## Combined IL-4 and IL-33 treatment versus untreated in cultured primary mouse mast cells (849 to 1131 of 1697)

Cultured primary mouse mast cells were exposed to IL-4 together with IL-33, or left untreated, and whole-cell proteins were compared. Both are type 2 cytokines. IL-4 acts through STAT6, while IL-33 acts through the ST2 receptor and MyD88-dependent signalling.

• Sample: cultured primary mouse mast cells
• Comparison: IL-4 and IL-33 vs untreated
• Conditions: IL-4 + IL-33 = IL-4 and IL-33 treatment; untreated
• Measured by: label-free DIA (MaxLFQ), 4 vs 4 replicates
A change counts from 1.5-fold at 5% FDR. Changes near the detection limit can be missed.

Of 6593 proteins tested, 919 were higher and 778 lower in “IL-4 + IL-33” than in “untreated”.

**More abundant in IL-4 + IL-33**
Protein Shroom4 (Shroom4) [Q1W617]: 1.9-fold, 4/4 agree; Protein YIF1B (Yif1b) [Q9CX30]: 1.9-fold, 4/4 agree; Src kinase-associated phosphoprotein 2 (Skap2) [Q3UND0]: 1.9-fold, 4/4 agree; Malonyl-CoA-acyl carrier protein transacylase, mitochondrial (Mcat) [Q8R3F5]: 1.9-fold, 4/4 agree; Glutaredoxin-1 (Glrx) [Q9QUH0]: 1.9-fold, 4/4 agree; Mesencephalic astrocyte-derived neurotrophic factor (Manf) [Q9CXI5]: 1.9-fold, 4/4 agree; RNA-binding motif, single-stranded-interacting protein 1 (Rbms1) [Q91W59]: 1.9-fold, 4/4 agree; UPF0235 protein C15orf40 homolog (Q9CRC3): 1.9-fold, 4/4 agree; AP2-associated protein kinase 1 (Aak1) [A0A571BEI2]: 1.9-fold, 4/4 agree; Ras-related protein Rap-1b (Rap1b) [Q99JI6]: 1.8-fold, 4/4 agree.
Nuclear receptor coactivator 4 (Ncoa4) [Q5U4H9]: 1.8-fold, 4/4 agree; Bone morphogenetic protein receptor type-2 (Bmpr2) [O35607]: 1.8-fold, 4/4 agree; Neutral amino acid transporter B(0) (Slc1a5) [P51912]: 1.8-fold, 4/4 agree; RNA polymerase II subunit A C-terminal domain phosphatase SSU72 (Ssu72) [Q9CY97]: 1.8-fold, 4/4 agree; Protein MEMO1 (Memo1) [Q91VH6]: 1.8-fold, 4/4 agree; Receptor expression-enhancing protein 5 (Reep5) [G3X8R0]: 1.8-fold, 4/4 agree; Cytochrome c, somatic (Cycs) [P62897]: 1.8-fold, 4/4 agree; E3 ubiquitin-protein ligase RNF181 (Rnf181) [Q9CY62]: 1.8-fold, 4/4 agree; GTPase HRas (Hras) [Q61411]: 1.8-fold, 4/4 agree; Serine/arginine-rich splicing factor 5 (Srsf5) [O35326]: 1.8-fold, 4/4 agree.
Pleckstrin homology domain-containing family A member 1 (Plekha1) [Q8BUL6]: 1.8-fold, 4/4 agree; Laminin subunit gamma-1 (Lamc1) [P02468]: 1.8-fold, 4/4 agree; Nuclear transport factor 2 (Nutf2) [P61971]: 1.8-fold, 4/4 agree; Nuclear factor NF-kappa-B p100 subunit (Nfkb2) [Q9WTK5]: 1.8-fold, 4/4 agree; 14-3-3 protein zeta/delta (Ywhaz) [P63101]: 1.8-fold, 4/4 agree; Regulator of G-protein signaling 19 (Rgs19) [Q9CX84]: 1.8-fold, 4/4 agree; Mechanosensitive cation channel TMEM63B (Tmem63b) [Q3TWI9]: 1.8-fold, 4/4 agree; 26S proteasome non-ATPase regulatory subunit 4 (Psmd4) [O35226]: 1.8-fold, 4/4 agree; N-alpha-acetyltransferase 10 (Naa10) [Q9QY36]: 1.8-fold, 4/4 agree; DnaJ homolog subfamily B member 12 (Dnajb12) [Q9QYI4]: 1.8-fold, 4/4 agree.
Ribosome-binding protein 1 (Rrbp1) [Q99PL5]: 1.8-fold, 4/4 agree; Cytochrome c oxidase subunit 6B1 (Cox6b1) [P56391]: 1.8-fold, 4/4 agree; Neural cell adhesion molecule L1 (L1cam) [P11627]: 1.8-fold, 4/4 agree; Ubiquitin thioesterase otulin (Otulin) [Q3UCV8]: 1.8-fold, 4/4 agree; Dolichyl-diphosphooligosaccharide--protein glycosyltransferase subunit DAD1 (Dad1) [P61804]: 1.8-fold, 4/4 agree; Small acidic protein (Smap) [Q9R0P4]: 1.8-fold, 4/4 agree; ADP-ribosylation factor GTPase-activating protein 2 (Arfgap2) [Q99K28]: 1.8-fold, 4/4 agree; NEDD8-conjugating enzyme Ubc12 (Ube2m) [P61082]: 1.8-fold, 4/4 agree; Protein-L-isoaspartate(D-aspartate) O-methyltransferase (Pcmt1) [P23506]: 1.8-fold, 4/4 agree; Pyridoxine-5'-phosphate oxidase (Pnpo) [Q91XF0]: 1.8-fold, 4/4 agree.
Copper-transporting ATPase 1 (Atp7a) [Q64430]: 1.8-fold, 4/4 agree; E3 ubiquitin-protein ligase MSL2 (Msl2) [Q69ZF8]: 1.8-fold, 4/4 agree; Basigin (Bsg) [P18572]: 1.8-fold, 4/4 agree; Phosphatidylinositol 4,5-bisphosphate 3-kinase catalytic subunit delta isoform (Pik3cd) [O35904]: 1.8-fold, 4/4 agree; Serine/arginine-rich splicing factor 1 (Srsf1) [Q6PDM2]: 1.8-fold, 4/4 agree; Cytokine receptor-like factor 2 (Crlf2) [Q8CII9]: 1.8-fold, 4/4 agree; Macoilin (Maco1) [Q7TQE6]: 1.8-fold, 4/4 agree; Asparagine synthetase [glutamine-hydrolyzing] (Asns) [Q61024]: 1.8-fold, 4/4 agree; Fatty acid synthase (Fasn) [P19096]: 1.8-fold, 4/4 agree; ADP-ribosylation factor-like protein 2-binding protein (Arl2bp) [Q9D385]: 1.8-fold, 4/4 agree.
Heterogeneous nuclear ribonucleoprotein H2 (Hnrnph2) [P70333]: 1.8-fold, 4/4 agree; Plexin-A2 (Plxna2) [P70207]: 1.8-fold, 4/4 agree; GRB2-associated-binding protein 2 (Gab2) [Q9Z1S8]: 1.8-fold, 4/4 agree; Uncharacterized protein C1orf198 homolog (Q8C3W1): 1.8-fold, 4/4 agree; Tyrosine-protein phosphatase non-receptor type 18 (Ptpn18) [Q61152]: 1.8-fold, 4/4 agree; Synaptosomal-associated protein 47 (Snap47) [Q8R570]: 1.8-fold, 4/4 agree; Small ribosomal subunit protein uS11 (Rps14) [P62264]: 1.8-fold, 4/4 agree; Ankyrin repeat domain-containing protein 46 (Ankrd46) [Q8BTZ5]: 1.8-fold, 4/4 agree; DNA-directed RNA polymerases I, II, and III subunit RPABC2 (Polr2f) [P61219]: 1.8-fold, 4/4 agree; Heat shock cognate 71 kDa protein (Hspa8) [P63017]: 1.8-fold, 4/4 agree.
Protein S100-A4 (S100a4) [P07091]: 1.8-fold, 4/4 agree; BLOC-1-related complex subunit 8 (Borcs8) [Q9D6Y4]: 1.8-fold, 4/4 agree; Spliceosome-associated protein CWC27 homolog (Cwc27) [Q3TKY6]: 1.8-fold, 4/4 agree; Large ribosomal subunit protein uL2 (Rpl8) [P62918]: 1.8-fold, 4/4 agree; Immediate early response 3-interacting protein 1 (Ier3ip1) [Q9CR20]: 1.8-fold, 4/4 agree; Phosphomannomutase 2 (Pmm2) [Q9Z2M7]: 1.8-fold, 4/4 agree; Signal peptidase complex subunit 1 (Spcs1) [Q9D958]: 1.8-fold, 4/4 agree; Methenyltetrahydrofolate synthase domain-containing protein (Mthfsd) [A0A1D5RMI9]: 1.8-fold, 4/4 agree; Large ribosomal subunit protein uL29 (Rpl35) [Q6ZWV7]: 1.8-fold, 4/4 agree; Multivesicular body subunit 12A (Mvb12a) [Q78HU3]: 1.8-fold, 4/4 agree.
Transmembrane protein 9B (Tmem9b) [Q9JJR8]: 1.8-fold, 4/4 agree; Lysosomal protective protein (Ctsa) [P16675]: 1.8-fold, 4/4 agree; Eukaryotic translation initiation factor 5 (Eif5) [P59325]: 1.8-fold, 4/4 agree; PITH domain-containing protein 1 (Pithd1) [Q8BWR2]: 1.8-fold, 4/4 agree; Membrane-associated progesterone receptor component 2 (Pgrmc2) [Q80UU9]: 1.8-fold, 4/4 agree; Ras GTPase-activating protein-binding protein 1 (G3bp1) [P97855]: 1.8-fold, 4/4 agree; UHRF1 (ICBP90)-binding protein 1 (Uhrf1bp1) [B2KF50]: 1.8-fold, 3/3 agree; Kallikrein-8 (Klk8) [Q61955]: 1.8-fold, 4/4 agree; 18S rRNA (guanine-N(7))-methyltransferase (Bud23) [Q9CY21]: 1.8-fold, 4/4 agree; RRP15-like protein (Rrp15) [Q9CYX7]: 1.8-fold, 4/4 agree.
Choline-phosphate cytidylyltransferase A (Pcyt1a) [P49586]: 1.8-fold, 4/4 agree; GRB2-related adaptor protein 2 (Grap2) [O89100]: 1.8-fold, 4/4 agree; ADP-ribosylation factor-like protein 4C (Arl4c) [P61208]: 1.8-fold, 4/4 agree; RNA transcription, translation and transport factor protein (RTRAF) [Q9CQE8]: 1.8-fold, 4/4 agree; Small ribosomal subunit protein uS2 (Rpsa) [P14206]: 1.8-fold, 4/4 agree; Secretory carrier-associated membrane protein 3 (Scamp3) [O35609]: 1.8-fold, 4/4 agree; Interleukin-3 receptor class 2 subunit beta (Csf2rb2) [P26954]: 1.8-fold, 4/4 agree; Sperm-associated antigen 7 (Spag7) [Q7TNE3]: 1.8-fold, 4/4 agree; Ubiquitin-conjugating enzyme E2 S (Ube2s) [Q921J4]: 1.8-fold, 4/4 agree; Mannosyl-oligosaccharide 1,2-alpha-mannosidase IA (Man1a1) [P45700]: 1.8-fold, 4/4 agree.
GSK3B-interacting protein (Gskip) [Q8BGR8]: 1.8-fold, 4/4 agree; Inositol 1,4,5-trisphosphate-gated calcium channel ITPR3 (Itpr3) [P70227]: 1.8-fold, 4/4 agree; Phosphatidylinositol 4-kinase type 2-beta (Pi4k2b) [Q8CBQ5]: 1.8-fold, 4/4 agree; Src substrate cortactin (Cttn) [Q60598]: 1.8-fold, 4/4 agree; Serine/arginine-rich splicing factor 7 (Srsf7) [Q8BL97]: 1.7-fold, 4/4 agree; Sodium/myo-inositol cotransporter (Slc5a3) [Q9JKZ2]: 1.7-fold, 4/4 agree; Transmembrane protein 11, mitochondrial (Tmem11) [Q8BK08]: 1.7-fold, 4/4 agree; Isopentenyl-diphosphate Delta-isomerase 1 (Idi1) [P58044]: 1.7-fold, 4/4 agree; Target of Myb1 membrane trafficking protein (Tom1) [O88746]: 1.7-fold, 4/4 agree; Growth factor receptor-bound protein 2 (Grb2) [Q60631]: 1.7-fold, 4/4 agree.
Neurogenic locus notch homolog protein 2 (Notch2) [O35516]: 1.7-fold, 4/4 agree; Myeloid-derived growth factor (Mydgf) [Q9CPT4]: 1.7-fold, 4/4 agree; Large ribosomal subunit protein uL14 (Rpl23) [P62830]: 1.7-fold, 4/4 agree; Fatty acid CoA ligase Acsl3 (Acsl3) [Q9CZW4]: 1.7-fold, 4/4 agree; TNF receptor-associated factor 2 (Traf2) [P39429]: 1.7-fold, 4/4 agree; Heterogeneous nuclear ribonucleoproteins A2/B1 (Hnrnpa2b1) [O88569]: 1.7-fold, 4/4 agree; Cation-independent mannose-6-phosphate receptor (Igf2r) [Q07113]: 1.7-fold, 4/4 agree; Transmembrane protein 104 (Tmem104) [Q3TB48]: 1.7-fold, 4/4 agree; Tricarboxylate transport protein, mitochondrial (Slc25a1) [Q8JZU2]: 1.7-fold, 4/4 agree; Platelet glycoprotein Ib alpha chain (Gp1ba) [O35930]: 1.7-fold, 4/4 agree.
Major centromere autoantigen B (Cenpb) [P27790]: 1.7-fold, 4/4 agree; Ubiquitin-conjugating enzyme E2 G2 (Ube2g2) [P60605]: 1.7-fold, 4/4 agree; ADP-ribosylation factor-like protein 6-interacting protein 1 (Arl6ip1) [Q9JKW0]: 1.7-fold, 4/4 agree; Ubiquitin-like-conjugating enzyme ATG3 (Atg3) [Q9CPX6]: 1.7-fold, 4/4 agree; CD180 antigen (Cd180) [Q62192]: 1.7-fold, 4/4 agree; Transmembrane protein 106A (Tmem106a) [Q8VC04]: 1.7-fold, 4/4 agree; MLX-interacting protein (Mlxip) [Q2VPU4]: 1.7-fold, 4/4 agree; Serine--tRNA ligase, cytoplasmic (Sars1) [P26638]: 1.7-fold, 4/4 agree; Signal peptidase complex subunit 2 (Spcs2) [Q9CYN2]: 1.7-fold, 4/4 agree; Sodium- and chloride-dependent taurine transporter (Slc6a6) [O35316]: 1.7-fold, 4/4 agree.
Regulator of G-protein signaling 18 (Rgs18) [Q99PG4]: 1.7-fold, 4/4 agree; NPC intracellular cholesterol transporter 2 (Npc2) [Q9Z0J0]: 1.7-fold, 4/4 agree; UMAP1-MVP12-associated (UMA) domain-containing 1 (Gm45062) [E0CXP6]: 1.7-fold, 4/4 agree; Acetyl-CoA acetyltransferase, cytosolic (Acat2) [Q8CAY6]: 1.7-fold, 4/4 agree; Bis(5'-nucleosyl)-tetraphosphatase [asymmetrical] (Nudt2) [P56380]: 1.7-fold, 4/4 agree; Monocarboxylate transporter 1 (Slc16a1) [P53986]: 1.7-fold, 4/4 agree; cAMP-dependent protein kinase type I-alpha regulatory subunit (Prkar1a) [Q9DBC7]: 1.7-fold, 4/4 agree; E3 ubiquitin-protein ligase Praja-1 (Pja1) [O55176]: 1.7-fold, 4/4 agree; E3 ubiquitin-protein ligase NEDD4 (Nedd4) [P46935]: 1.7-fold, 4/4 agree; Glucocorticoid-induced transcript 1 protein (Glcci1) [Q8K3I9]: 1.7-fold, 4/4 agree.
Prefoldin subunit 4 (Pfdn4) [E9Q6U4]: 1.7-fold, 4/4 agree; CD82 antigen (Cd82) [P40237]: 1.7-fold, 4/4 agree; Caprin-1 (Caprin1) [Q60865]: 1.7-fold, 4/4 agree; Endoplasmic reticulum resident protein 29 (Erp29) [P57759]: 1.7-fold, 4/4 agree; Mitochondrial assembly of ribosomal large subunit protein 1 (Malsu1) [Q9CWV0]: 1.7-fold, 4/4 agree; Small ribosomal subunit protein eS24 (Rps24) [P62849]: 1.7-fold, 4/4 agree; Ribosomal RNA-processing protein 7 homolog A (Rrp7a) [Q9D1C9]: 1.7-fold, 4/4 agree; Major vault protein (Mvp) [Q9EQK5]: 1.7-fold, 4/4 agree; Aminopeptidase N (Anpep) [P97449]: 1.7-fold, 4/4 agree; Mas-related G-protein coupled receptor member B2 (Mrgprb2) [Q3KNA1]: 1.7-fold, 4/4 agree.
Prefoldin subunit 6 (Pfdn6) [Q03958]: 1.7-fold, 4/4 agree.

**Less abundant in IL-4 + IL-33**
Histone H1.3 (H1-3) [P43277]: 1.8-fold, 4/4 agree; Multiple epidermal growth factor-like domains protein 9 (Megf9) [Q8BH27]: 1.8-fold, 4/4 agree; Mast cell carboxypeptidase A (Cpa3) [P15089]: 1.8-fold, 4/4 agree; Poly(A)-specific ribonuclease PARN (Parn) [Q8VDG3]: 1.8-fold, 4/4 agree; Cyclin-Y (Ccny) [Q8BGU5]: 1.8-fold, 4/4 agree; Cleavage and polyadenylation specificity factor subunit 4 (Cpsf4) [Q8BQZ5]: 1.8-fold, 4/4 agree; Poly [ADP-ribose] polymerase 2 (Parp2) [O88554]: 1.8-fold, 4/4 agree; tRNA-splicing endonuclease subunit Sen54 (Tsen54) [Q8C2A2]: 1.8-fold, 4/4 agree; Malonyl-CoA decarboxylase, mitochondrial (Mlycd) [Q99J39]: 1.8-fold, 4/4 agree; Chromosome transmission fidelity protein 18 homolog (Chtf18) [Q8BIW9]: 1.8-fold, 4/4 agree.
Terminal nucleotidyltransferase 4B (Tent4b) [Q68ED3]: 1.8-fold, 4/4 agree; Nesprin-3 (Syne3) [Q4FZC9]: 1.8-fold, 4/4 agree; Sickle tail protein (Skt) [A2AQ25]: 1.8-fold, 4/4 agree; eEF1A lysine and N-terminal methyltransferase (Mettl13) [Q91YR5]: 1.8-fold, 4/4 agree; Cleavage and polyadenylation specificity factor subunit 6 (Cpsf6) [Q6NVF9]: 1.8-fold, 4/4 agree; E3 ubiquitin-protein ligase TRIM33 (Trim33) [Q99PP7]: 1.7-fold, 4/4 agree; Apoptosis-stimulating of p53 protein 1 (Ppp1r13b) [Q62415]: 1.7-fold, 4/4 agree; Protein THEMIS2 (Themis2) [Q91YX0]: 1.7-fold, 4/4 agree; Zinc finger protein 951 (Zfp951) [A0A087WRH0]: 1.7-fold, 3/3 agree; DNA mismatch repair protein Mlh1 (Mlh1) [Q9JK91]: 1.7-fold, 4/4 agree.
ATP synthase F(0) complex subunit g, mitochondrial (Atp5mg) [Q9CPQ8]: 1.7-fold, 4/4 agree; General transcription factor IIH subunit 1 (Gtf2h1) [Q9DBA9]: 1.7-fold, 4/4 agree; Ninein (Nin) [Q61043]: 1.7-fold, 4/4 agree; Serine racemase (Srr) [Q9QZX7]: 1.7-fold, 4/4 agree; Low density lipoprotein receptor adapter protein 1 (Ldlrap1) [Q8C142]: 1.7-fold, 4/4 agree; Ankyrin repeat and SAM domain-containing protein 3 (Anks3) [Q9CZK6]: 1.7-fold, 4/4 agree; Sesquipedalian-2 (Pheta2) [Q14B98]: 1.7-fold, 4/4 agree; DNA-dependent protein kinase catalytic subunit (Prkdc) [P97313]: 1.7-fold, 4/4 agree; Bromodomain adjacent to zinc finger domain protein 2B (Baz2b) [A2AUY4]: 1.7-fold, 4/4 agree; Serine/threonine-protein kinase PAK 4 (Pak4) [Q8BTW9]: 1.7-fold, 4/4 agree.
Anaphase-promoting complex subunit 7 (Anapc7) [Q9WVM3]: 1.7-fold, 4/4 agree; NEDD4-binding protein 2-like 2 (N4bp2l2) [Q8JZS6]: 1.7-fold, 4/4 agree; ATPase family AAA domain-containing protein 5 (Atad5) [Q4QY64]: 1.7-fold, 4/4 agree; Zinc finger protein 106 (Znf106) [O88466]: 1.7-fold, 4/4 agree; Prolyl 4-hydroxylase subunit alpha-2 (P4ha2) [Q60716]: 1.7-fold, 4/4 agree; Transcription factor TFIIIB component B'' homolog (Bdp1) [Q571C7]: 1.7-fold, 4/4 agree; Glucocorticoid receptor (Nr3c1) [P06537]: 1.7-fold, 4/4 agree; Protein Lines homolog 1 (Lins1) [Q3U1D0]: 1.7-fold, 2/2 agree; Paralemmin-1 (Palm) [Q9Z0P4]: 1.7-fold, 4/4 agree; Tyrosine-protein kinase Fer (Fer) [P70451]: 1.7-fold, 4/4 agree.
Exportin-5 (Xpo5) [Q924C1]: 1.7-fold, 4/4 agree; Pre-B-cell leukemia transcription factor 3 (Pbx3) [O35317]: 1.7-fold, 4/4 agree; CDC42 small effector protein 1 (Cdc42se1) [Q8BHL7]: 1.7-fold, 4/4 agree; Pleckstrin homology domain-containing family G member 3 (Plekhg3) [Q4VAC9]: 1.7-fold, 4/4 agree; Structural maintenance of chromosomes protein 5 (Smc5) [Q8CG46]: 1.7-fold, 4/4 agree; E3 ubiquitin-protein ligase RNF167 (Rnf167) [Q91XF4]: 1.7-fold, 4/4 agree; Cleavage and polyadenylation specificity factor subunit 3 (Cpsf3) [Q9QXK7]: 1.7-fold, 4/4 agree; Small subunit processome component 20 homolog (Utp20) [Q5XG71]: 1.7-fold, 4/4 agree; Peroxisome assembly protein 26 (Pex26) [Q8BGI5]: 1.7-fold, 4/4 agree; Zinc finger HIT domain-containing protein 2 (Znhit2) [Q9QY66]: 1.7-fold, 4/4 agree.
Protein salvador homolog 1 (Sav1) [Q8VEB2]: 1.7-fold, 4/4 agree; Cyclin-K (Ccnk) [O88874]: 1.7-fold, 4/4 agree; Protein PIMREG (Pimreg) [Q8BFY7]: 1.7-fold, 4/4 agree; PEX5-related protein (Pex5l) [Q8C437]: 1.7-fold, 4/4 agree; Nucleoside diphosphate kinase 3 (Nme3) [Q9WV85]: 1.7-fold, 4/4 agree; Hormonally up-regulated neu tumor-associated kinase (Hunk) [O88866]: 1.7-fold, 4/4 agree; Tudor domain-containing protein 7 (Tdrd7) [Q8K1H1]: 1.7-fold, 4/4 agree; Parafibromin (Cdc73) [Q8JZM7]: 1.7-fold, 4/4 agree; Tetraspanin-14 (Tspan14) [Q8QZY6]: 1.7-fold, 4/4 agree; NudC domain-containing protein 1 (Nudcd1) [Q6PIP5]: 1.7-fold, 4/4 agree.
Syndetin (Vps50) [Q8CI71]: 1.7-fold, 4/4 agree; tRNA (guanosine(18)-2'-O)-methyltransferase TARBP1 (Tarbp1) [E9Q368]: 1.7-fold, 4/4 agree; Complex I intermediate-associated protein 30, mitochondrial (Ndufaf1) [Q9CWX2]: 1.7-fold, 4/4 agree; Kinesin light chain 3 (Klc3) [Q91W40]: 1.7-fold, 4/4 agree; S-adenosyl-L-methionine-dependent tRNA 4-demethylwyosine synthase TYW1 (Tyw1) [Q8BJM7]: 1.7-fold, 4/4 agree; Telomeric repeat-binding factor 2 (Terf2) [O35144]: 1.7-fold, 4/4 agree; Core histone macro-H2A.1 (Macroh2a1) [Q9QZQ8]: 1.7-fold, 4/4 agree; 3-ketoacyl-CoA thiolase, mitochondrial (Acaa2) [Q8BWT1]: 1.7-fold, 4/4 agree; Heterogeneous nuclear ribonucleoprotein H3 (Hnrnph3) [D3YWT1]: 1.7-fold, 4/4 agree; Proteasome assembly chaperone 1 (Psmg1) [Q9JK23]: 1.7-fold, 4/4 agree.
Telomere length regulation protein TEL2 homolog (Telo2) [Q9DC40]: 1.7-fold, 4/4 agree; DNA ligase 1 (Lig1) [P37913]: 1.7-fold, 4/4 agree; CTD small phosphatase-like protein 2 (Ctdspl2) [Q8BG15]: 1.7-fold, 4/4 agree; Protein-arginine deiminase type-2 (Padi2) [Q08642]: 1.7-fold, 4/4 agree; Histone-lysine N-methyltransferase 2C (Kmt2c) [Q8BRH4]: 1.7-fold, 4/4 agree; Activating transcription factor 7-interacting protein 1 (Atf7ip) [Q7TT18]: 1.7-fold, 4/4 agree; Histone lysine acetyltransferase CREBBP (Crebbp) [P45481]: 1.7-fold, 4/4 agree; Mitochondrial adenyl nucleotide antiporter SLC25A24 (Slc25a24) [Q8BMD8]: 1.7-fold, 4/4 agree; Beta-hexosaminidase subunit beta (Hexb) [P20060]: 1.7-fold, 4/4 agree; ETS-related transcription factor Elf-4 (Elf4) [Q9Z2U4]: 1.7-fold, 4/4 agree.
GPI ethanolamine phosphate transferase 3, catalytic subunit (Pigo) [Q9JJI6]: 1.7-fold, 4/4 agree; Isochorismatase domain-containing protein 2A (Isoc2a) [P85094]: 1.7-fold, 4/4 agree; Translin (Tsn) [Q62348]: 1.7-fold, 4/4 agree; SH2 domain-containing protein 1B (Sh2d1b) [O35324]: 1.7-fold, 4/4 agree; Neugrin (Ngrn) [Q99KS2]: 1.7-fold, 4/4 agree; KAT8 regulatory NSL complex subunit 2 (Kansl2) [Q8BQR4]: 1.7-fold, 4/4 agree; Titin (Ttn) [A2ASS6]: 1.7-fold, 4/4 agree; Thioredoxin-interacting protein (Txnip) [Q8BG60]: 1.7-fold, 4/4 agree; RNA helicase (Ddx19b) [Q8BZY3]: 1.7-fold, 2/2 agree; Phospholipid-transporting ATPase IB (Atp8a2) [P98200]: 1.7-fold, 4/4 agree.
Zinc finger protein 281 (Znf281) [Q99LI5]: 1.7-fold, 4/4 agree; Peptidylprolyl isomerase domain and WD repeat-containing protein 1 (Ppwd1) [Q8CEC6]: 1.7-fold, 4/4 agree; Amidophosphoribosyltransferase (Ppat) [Q8CIH9]: 1.7-fold, 4/4 agree; Splicing factor 3A subunit 1 (Sf3a1) [Q8K4Z5]: 1.7-fold, 4/4 agree; Vacuolar fusion protein MON1 homolog B (Mon1b) [Q8BMQ8]: 1.7-fold, 4/4 agree; Growth arrest-specific protein 7 (Gas7) [Q60780]: 1.7-fold, 4/4 agree; Carnosine N-methyltransferase (Carnmt1) [Q80UY1]: 1.7-fold, 4/4 agree; Endosomal/lysosomal proton channel TMEM175 (Tmem175) [Q9CXY1]: 1.7-fold, 4/4 agree; RAS guanyl-releasing protein 4 (Rasgrp4) [Q8BTM9]: 1.7-fold, 4/4 agree; Integrator complex subunit 4 (Ints4) [Q8CIM8]: 1.7-fold, 4/4 agree.
NADH dehydrogenase [ubiquinone] iron-sulfur protein 2, mitochondrial (Ndufs2) [Q91WD5]: 1.7-fold, 4/4 agree; Polyamine-modulated factor 1 (Pmf1) [Q9CPV5]: 1.7-fold, 4/4 agree; RAD51-associated protein 1 (Rad51ap1) [Q8C551]: 1.7-fold, 4/4 agree; Serine hydrolase BPHL (Bphl) [Q8R164]: 1.7-fold, 4/4 agree; Myocyte-specific enhancer factor 2D (Mef2d) [Q63943]: 1.7-fold, 4/4 agree; Chymase (Cma1) [P21844]: 1.7-fold, 4/4 agree; WD repeat-containing protein 70 (Wdr70) [Q3TWF6]: 1.7-fold, 4/4 agree; DNA-directed RNA polymerase II subunit RPB1 (Polr2a) [P08775]: 1.7-fold, 4/4 agree; PAX-interacting protein 1 (Paxip1) [Q6NZQ4]: 1.7-fold, 4/4 agree; SAGA-associated factor 29 (Sgf29) [Q9DA08]: 1.7-fold, 4/4 agree.
Huntingtin-interacting protein 1-related protein (Hip1r) [Q9JKY5]: 1.7-fold, 4/4 agree; Speckle targeted PIP5K1A-regulated poly(A) polymerase (Tut1) [Q8R3F9]: 1.7-fold, 4/4 agree; TP53-binding protein 1 (Tp53bp1) [P70399]: 1.7-fold, 4/4 agree; Prenylcysteine oxidase 1 (Pcyox1) [Q9CQF9]: 1.7-fold, 4/4 agree; Dicarboxylate carrier UCP2 (Ucp2) [P70406]: 1.7-fold, 4/4 agree; Transcription factor 12 (Tcf12) [Q61286]: 1.7-fold, 4/4 agree; 3-phosphoinositide-dependent protein kinase 1 (Pdpk1) [Q9Z2A0]: 1.7-fold, 4/4 agree; BTB/POZ domain-containing protein KCTD2 (Kctd2) [A2A9V9]: 1.7-fold, 4/4 agree; CCR4-NOT transcription complex subunit 11 (Cnot11) [Q9CWN7]: 1.7-fold, 4/4 agree; NF-kappa-B inhibitor beta (Nfkbib) [Q60778]: 1.7-fold, 4/4 agree.
PHD finger protein 14 (Phf14) [Q9D4H9]: 1.7-fold, 4/4 agree; Symplekin (Sympk) [Q80X82]: 1.7-fold, 4/4 agree; Serine/threonine-protein kinase LATS2 (Lats2) [Q7TSJ6]: 1.7-fold, 4/4 agree; G2 and S phase-expressed protein 1 (Gtse1) [Q8R080]: 1.7-fold, 4/4 agree; NCK-interacting protein with SH3 domain (Nckipsd) [Q9ESJ4]: 1.7-fold, 4/4 agree; Integrator complex subunit 1 (Ints1) [Q6P4S8]: 1.7-fold, 4/4 agree; COMM domain-containing protein 2 (Commd2) [Q8BXC6]: 1.7-fold, 4/4 agree; SWI/SNF-related matrix-associated actin-dependent regulator of chromatin subfamily A containing DEAD/H box 1 (Smarcad1) [Q04692]: 1.7-fold, 4/4 agree; Protein-glucosylgalactosylhydroxylysine glucosidase (Pgghg) [Q8BP56]: 1.7-fold, 4/4 agree; Inositol monophosphatase 2 (Impa2) [Q91UZ5]: 1.7-fold, 4/4 agree.
Proline-, glutamic acid- and leucine-rich protein 1 (Pelp1) [Q9DBD5]: 1.6-fold, 4/4 agree; Prostaglandin reductase 1 (Ptgr1) [Q91YR9]: 1.6-fold, 4/4 agree; DNA (cytosine-5)-methyltransferase 1 (Dnmt1) [P13864]: 1.6-fold, 4/4 agree; Histone lysine demethylase PHF8 (Phf8) [Q80TJ7]: 1.6-fold, 4/4 agree; Histone acetyltransferase p300 (Ep300) [B2RWS6]: 1.6-fold, 4/4 agree; Sentrin-specific protease 7 (Senp7) [Q8BUH8]: 1.6-fold, 4/4 agree; Ski oncogene (Ski) [Q60698]: 1.6-fold, 4/4 agree; Acyl-coenzyme A thioesterase 9, mitochondrial (Acot9) [Q9R0X4]: 1.6-fold, 4/4 agree; DNA polymerase alpha catalytic subunit (Pola1) [P33609]: 1.6-fold, 4/4 agree; Lysine-specific demethylase 2B (Kdm2b) [Q6P1G2]: 1.6-fold, 3/3 agree.
Metal-response element-binding transcription factor 2 (Mtf2) [Q02395]: 1.6-fold, 4/4 agree; Exosome complex exonuclease RRP44 (Dis3) [Q9CSH3]: 1.6-fold, 4/4 agree.